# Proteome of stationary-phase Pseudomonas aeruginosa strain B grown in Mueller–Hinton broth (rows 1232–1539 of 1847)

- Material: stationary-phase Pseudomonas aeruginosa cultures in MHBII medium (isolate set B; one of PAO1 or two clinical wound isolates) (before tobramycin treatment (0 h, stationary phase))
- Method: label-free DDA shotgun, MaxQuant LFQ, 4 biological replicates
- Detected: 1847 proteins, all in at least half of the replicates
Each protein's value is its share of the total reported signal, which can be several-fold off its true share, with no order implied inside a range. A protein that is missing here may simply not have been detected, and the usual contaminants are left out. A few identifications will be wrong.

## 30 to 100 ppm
- ahpF, Alkyl hydroperoxide reductase subunit F
- amiC, Aliphatic amidase expression-regulating protein
- apt, Adenine phosphoribosyltransferase
- chpC, Probable chemotaxis protein
- cioA, Cyanide insensitive terminal oxidase
- corA, Magnesium/cobalt transport protein
- cysM, Cysteine synthase B
- fdxA, Ferredoxin 1
- folP, Dihydropteroate synthase
- hslO, 33 kDa chaperonin
- lldD, L-lactate dehydrogenase
- metXS, Homoserine O-succinyltransferase
- mltF, Membrane-bound lytic murein transglycosylase F
- PA0178, Probable two-component sensor
- PA0359, Multidrug transporter
- PA0471, Probable transmembrane sensor
- PA0947, Uncharacterized protein
- PA0955, Lipoprotein
- PA1035, Water stress and hypersensitive response domain-containing protein
- PA1340, Amino acid ABC transporter membrane protein
- PA1615, Probable lipase
- PA1673, Bacteriohemerythrin
- PA2567, Cyclic di-GMP phosphodiesterase PA2567
- PA3233, Cyclic nucleotide-binding/CBS domain-containing protein
- PA3628, S-formylglutathione hydrolase
- PA3641, Probable amino acid permease
- PA3956, VOC domain-containing protein
- PA3983, Magnesium and cobalt efflux protein CorC
- PA4133, Cytochrome c oxidase subunit (Cbb3-type)
- PA4219, Uncharacterized protein PA4219
- PA4915, Probable chemotaxis transducer
- plsB, Glycerol-3-phosphate acyltransferase
- rimK, Probable alpha-L-glutamate ligase
- trmJ, tRNA (cytidine/uridine-2-O-)-methyltransferase TrmJ
- trpG, Anthranilate synthase component 2
- ureA, Urease subunit gamma
- xcpS, Type II secretion system protein F

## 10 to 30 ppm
- ambB, AMB antimetabolite synthetase AmbB
- aprE, Alkaline protease secretion protein AprE
- aprF, Alkaline protease secretion protein AprF
- argE, Acetylornithine deacetylase
- argF, Ornithine carbamoyltransferase, anabolic
- atuR, Putative repressor of atu genes
- bioF, 8-amino-7-oxononanoate synthase
- brlR, Transcriptional regulator BrlR
- calB, Probable coniferyl aldehyde dehydrogenase
- ccmE, Cytochrome c-type biogenesis protein CcmE
- ccpA, Cytochrome c551 peroxidase
- coaE, Dephospho-CoA kinase
- csd, Probable cysteine desulfurase
- cyaY, Iron-sulfur cluster assembly protein CyaY
- cysG, Siroheme synthase
- dapE, Succinyl-diaminopimelate desuccinylase
- dut, Deoxyuridine 5'-triphosphate nucleotidohydrolase
- engB, Probable GTP-binding protein EngB
- epd, D-erythrose-4-phosphate dehydrogenase
- erpA, Iron-sulfur cluster insertion protein ErpA
- fklB, Peptidyl-prolyl cis-trans isomerase
- foxA, Ferrioxamine receptor FoxA
- fptB, Protein FptB
- ftsK, DNA translocase FtsK
- gacS, Histidine kinase
- glpR, Glycerol-3-phosphate regulon repressor
- gltB, Glutamate synthase large chain
- gltD, Glutamate synthase small chain
- gmk, Guanylate kinase
- gshA, Glutamate--cysteine ligase
- hemA, Glutamyl-tRNA reductase
- hemE, Uroporphyrinogen decarboxylase
- hemF, Oxygen-dependent coproporphyrinogen-III oxidase
- hflD, High frequency lysogenization protein HflD homolog
- hisH1, Imidazole glycerol phosphate synthase subunit HisH 1
- hisI, Phosphoribosyl-AMP cyclohydrolase
- hmuV, Hemin import ATP-binding protein HmuV
- htpX, Protease HtpX
- iscA, Iron-binding protein IscA
- iscR, HTH-type transcriptional regulator IscR
- ispF, 2-C-methyl-D-erythritol 2,4-cyclodiphosphate synthase
- kdpC, Potassium-transporting ATPase KdpC subunit
- kdpD, Two-component sensor KdpD
- kdsB, 3-deoxy-manno-octulosonate cytidylyltransferase
- ldhA, D-lactate dehydrogenase (Fermentative)
- lepB, Signal peptidase I
- lexA, LexA repressor
- lolB, Outer-membrane lipoprotein LolB
- lptC, Lipopolysaccharide export system protein LptC
- lpxO2, Lipopolysaccharide biosynthetic protein LpxO2
- mexT, Transcriptional regulator MexT
- mnmC, tRNA 5-methylaminomethyl-2-thiouridine biosynthesis bifunctional protein MnmC
- mnmE, tRNA modification GTPase MnmE
- moaC, Cyclic pyranopterin monophosphate synthase
- mtnB, Methylthioribulose-1-phosphate dehydratase
- mucA, Sigma factor AlgU negative regulatory protein
- mutM, Formamidopyrimidine-DNA glycosylase
- nalD, NalD
- narX, Sensor protein
- nrdB, Ribonucleoside-diphosphate reductase subunit beta
- ntrC, DNA-binding transcriptional regulator NtrC
- nuh, Nonspecific ribonucleoside hydrolase
- nuoA2, NADH-quinone oxidoreductase subunit A 2
- nuoL, NADH-quinone oxidoreductase subunit L
- ohr, Organic hydroperoxide resistance protein
- ohrR, OhrR
- orn, Oligoribonuclease
- PA0156, Probable Resistance-Nodulation-Cell Division (RND) efflux membrane fusion protein
- PA0236, Probable transcriptional regulator
- PA0249, Probable acetyltransferase
- PA0394, Pyridoxal phosphate homeostasis protein
- PA0419, Ribosomal RNA small subunit methyltransferase E
- PA0478, Probable N-acetyltransferase
- PA0507, Probable acyl-CoA dehydrogenase
- PA0541, Cytochrome c
- PA0601, Probable two-component response regulator
- PA0743, NAD-dependent L-serine dehydrogenase
- PA0756, Probable two-component response regulator
- PA0758, HDOD domain-containing protein
- PA0769, DUF4845 domain-containing protein
- PA0794, Probable aconitate hydratase
- PA0810, Probable haloacid dehalogenase
- PA0832, Metallo-beta-lactamase domain-containing protein
- PA0848, Probable alkyl hydroperoxide reductase
- PA0919, Bacterial virulence domain-containing protein
- PA1039, UPF0225 protein PA1039
- PA1066, Probable short-chain dehydrogenase
- PA1122, Peptide deformylase
- PA1200, O-methyltransferase
- PA1203, Peroxiredoxin
- PA1206, DUF1857 family protein
- PA1283, Probable transcriptional regulator
- PA1307, Glutamine amidotransferase type-2 domain-containing protein
- PA1323, DUF883 domain-containing protein
- PA1377, N-acetyltransferase domain-containing protein
- PA1404, Uncharacterized protein
- PA1408, Uncharacterized protein
- PA1516, 2-oxo-4-hydroxy-4-carboxy-5-ureidoimidazoline decarboxylase
- PA1521, Guanine deaminase
- PA1530, Uncharacterized protein
- PA1551, Probable ferredoxin
- PA1558, KANL3/Tex30 alpha/beta hydrolase-like domain-containing protein
- PA1655, Probable glutathione S-transferase
- PA1689, Sulfatase N-terminal domain-containing protein
- PA1760, Probable transcriptional regulator
- PA1817, SnoaL-like domain-containing protein
- PA1852, DUF3509 domain-containing protein
- PA1890, Probable glutathione S-transferase
- PA1913, Uncharacterized protein
- PA1930, Probable chemotaxis transducer
- PA1997, Probable AMP-binding enzyme
- PA2086, Probable epoxide hydrolase
- PA2111, Carboxyltransferase domain-containing protein
- PA2160, Probable glycosyl hydrolase
- PA2176, NAD-dependent epimerase
- PA2184, Uncharacterized protein
- PA2310, TauD/TfdA-like domain-containing protein
- PA2329, Probable ATP-binding component of ABC transporter
- PA2345, FAD/NAD(P)-binding domain-containing protein
- PA2411, Probable thioesterase
- PA2417, Probable transcriptional regulator
- PA2449, Probable transcriptional regulator
- PA2557, Probable AMP-binding enzyme
- PA2559, DUF4946 domain-containing protein
- PA2590, Secretin/TonB short N-terminal domain-containing protein
- PA2601, Probable transcriptional regulator
- PA2631, Probable acetyl transferase
- PA2651, AI-2E family transporter
- PA2681, Probable transcriptional regulator
- PA2683, Probable serine/threonine dehydratase, degradative
- PA2725, Probable chaperone
- PA2765, Dyp-type peroxidase C-terminal domain-containing protein
- PA2770, Uncharacterized isomerase PA2770
- PA2793, Lipoprotein
- PA2813, Probable glutathione S-transferase
- PA2820, Uncharacterized protein
- PA2821, Probable glutathione S-transferase
- PA2826, Glutathione peroxidase
- PA2841, Probable enoyl-CoA hydratase/isomerase
- PA2843, Phospho-2-dehydro-3-deoxyheptonate aldolase
- PA2871, Acyl-CoA thioesterase II
- PA2877, Probable transcriptional regulator
- PA2918, Probable short-chain dehydrogenase
- PA2927, Alpha/beta hydrolase
- PA2957, Probable transcriptional regulator
- PA2958, Aminotransferase class V domain-containing protein
- PA2959, Uncharacterized protein
- PA3019, Probable ATP-binding component of ABC transporter
- PA3020, Probable soluble lytic transglycosylase
- PA3026, FAD-binding PCMH-type domain-containing protein
- PA3034, Probable transcriptional regulator
- PA3047, Probable D-alanyl-D-alanine carboxypeptidase
- PA3070, MoxR family ATPase
- PA3093, CN hydrolase domain-containing protein
- PA3127, Bleomycin resistance protein
- PA3199, YrdC-like domain-containing protein
- PA3202, YCII-related domain-containing protein
- PA3260, Probable transcriptional regulator
- PA3301, Serine aminopeptidase S33 domain-containing protein
- PA3328, Probable FAD-dependent monooxygenase
- PA3331, Cytochrome P450
- PA3353, Pilus assembly protein PilZ
- PA3402, Multidrug resistance protein MdtA-like barrel-sandwich hybrid domain-containing protein
- PA3419, UPF0162 protein PA3419
- PA3426, Probable enoyl CoA-hydratase/isomerase
- PA3459, Probable glutamine amidotransferase
- PA3465, Major facilitator superfamily (MFS) profile domain-containing protein
- PA3469, Bacterial bifunctional deaminase-reductase C-terminal domain-containing protein
- PA3483, DUF4349 domain-containing protein
- PA3538, Probable ATP-binding component of ABC transporter
- PA3659, Probable aminotransferase
- PA3682, Isocitrate lyase/phosphoenolpyruvate mutase family protein
- PA3732, DUF2170 family protein
- PA3753, Uncharacterized protein PA3753
- PA3762, NGG1p interacting factor NIF3
- PA3797, Omega-amidase YafV
- PA3827, LPS export ABC transporter permease LptG
- PA3828, Lipopolysaccharide export system permease protein LptF
- PA3855, Glutathione S-transferase family protein
- PA3895, Probable transcriptional regulator
- PA3919, PIN domain-containing protein
- PA3920, Probable metal transporting P-type ATPase
- PA3952, DUF2076 domain-containing protein
- PA3958, Endonuclease/exonuclease/phosphatase domain-containing protein
- PA3978, Sel1 repeat family protein
- PA3992, Lytic murein transglycosylase
- PA4032, Probable two-component response regulator
- PA4062, Uncharacterized protein
- PA4068, Probable epimerase
- PA4185, Probable transcriptional regulator
- PA4348, Metallo-beta-lactamase domain-containing protein
- PA4349, Acyl-CoA dehydrogenase
- PA4358, Ferrous iron transport protein B
- PA4360, Chromosome segregation ATPase
- PA4401, Probable glutathione S-transferase
- PA4440, Thioesterase domain-containing protein
- PA4455, Probable permease of ABC transporter
- PA4456, Probable ATP-binding component of ABC transporter
- PA4458, 3-deoxy-D-manno-octulosonate 8-phosphate phosphatase KdsC
- PA4476, YhdP central domain-containing protein
- PA4486, Carboxymuconolactone decarboxylase-like domain-containing protein
- PA4487, DUF2135 domain-containing protein
- PA4564, CreA protein
- PA4631, NAD-dependent epimerase/dehydratase domain-containing protein
- PA4717, Neutral zinc metallopeptidase
- PA4787, Probable transcriptional regulator
- PA4872, Oxaloacetate decarboxylase
- PA4877, Rho termination factor-like N-terminal domain-containing protein
- PA4963, ABC-type transport auxiliary lipoprotein component domain-containing protein
- PA4972, DUF3298 domain-containing protein
- PA4991, Probable FAD-dependent oxidoreductase PA4991
- PA4992, NADP-dependent oxidoreductase domain-containing protein
- PA4998, Toluene tolerance protein
- PA5017, cyclic-guanylate-specific phosphodiesterase
- PA5094, Probable ATP-binding component of ABC transporter
- PA5113, DUF3999 domain-containing protein
- PA5115, Methyltransferase domain-containing protein
- PA5152, Probable ATP-binding component of ABC transporter
- PA5186, Probable iron-containing alcohol dehydrogenase
- PA5196, Retropepsin-like aspartic endopeptidase domain-containing protein
- PA5198, Murein tetrapeptide carboxypeptidase
- PA5201, S1 motif domain-containing protein
- PA5231, Probable ATP-binding/permease fusion ABC transporter
- PA5233, Flagellar protein FliL
- PA5269, Uncharacterized protein
- PA5271, TIGR02647 family protein
- PA5291, Probable choline transporter
- PA5301, Probable transcriptional regulator
- PA5305, DUF1318 domain-containing protein
- PA5340, Lipoprotein
- PA5347, Helicase
- PA5484, Probable two-component sensor
- pcaR, Transcriptional regulator PcaR
- pchR, Regulatory protein PchR
- pilE, Type IV pilus non-core minor pilin PilE
- pilY1, Type IV pilus biogenesis factor PilY1
- pilZ, Type 4 fimbrial biogenesis protein PilZ
- pqqC, Pyrroloquinoline-quinone synthase
- prmA, Ribosomal protein L11 methyltransferase
- prmB, Ribosomal protein uL3 glutamine methyltransferase
- pslA, PslA
- pslC, dTDP-Rha:alpha-D-Gal-diphosphoundecaprenol alpha-1,3-rhamnosyltransferase
- pstB, Phosphate import ATP-binding protein PstB
- quiP, Acyl-homoserine lactone acylase QuiP
- rbfA, Ribosome-binding factor A
- recG, ATP-dependent DNA helicase RecG
- rhlC, Rhamnosyltransferase 2
- ribA, GTP cyclohydrolase-2
- ribD, Riboflavin biosynthesis protein RibD
- rimP, Ribosome maturation factor RimP
- rlmE, Ribosomal RNA large subunit methyltransferase E
- rlmJ, Ribosomal RNA large subunit methyltransferase J
- rluC, Ribosomal large subunit pseudouridine synthase C
- roxS, histidine kinase
- rppH, RNA pyrophosphohydrolase
- rsmA, Ribosomal RNA small subunit methyltransferase A
- ruvA, Holliday junction branch migration complex subunit RuvA
- sbcB, Exodeoxyribonuclease I
- selB, Selenocysteine-specific elongation factor
- selU, tRNA 2-selenouridine synthase
- speD, S-adenosylmethionine decarboxylase proenzyme
- sspA, Stringent starvation protein A
- thiC, Phosphomethylpyrimidine synthase
- thiE, Thiamine-phosphate synthase
- thyA, Thymidylate synthase
- tolA, Tol-Pal system protein TolA
- tsaC, Threonylcarbamoyl-AMP synthase
- tssM1, Type VI secretion system component TssM1
- tusD, Sulfurtransferase TusD homolog
- ubiX, Flavin prenyltransferase UbiX
- ureC, Urease subunit alpha